**Rattus norvegicus Platelet-derived growth factor subunit A (Pdgfa)**

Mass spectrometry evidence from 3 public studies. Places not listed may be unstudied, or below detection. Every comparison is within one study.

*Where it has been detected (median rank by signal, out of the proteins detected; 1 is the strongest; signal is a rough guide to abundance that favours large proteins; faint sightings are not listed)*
hypothalamus  rank 48 of 77 (1 study)
oligodendrocyte precursor cells  rank 600 of 3400 (1 study)
neurointermediate lobe of pituitary  rank 4600 of 7000 (1 study)